Felis catus F10 (Coagulation factor X) [M3WKC7]

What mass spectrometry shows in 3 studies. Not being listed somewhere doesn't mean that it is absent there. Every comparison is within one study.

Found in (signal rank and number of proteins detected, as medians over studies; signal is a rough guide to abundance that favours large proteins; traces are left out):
• blood serum | #110 of 1600 (1 study)
• connective tissue | #370 of 1800 (1 study)
• renal medulla | #1300 of 2400 (1 study)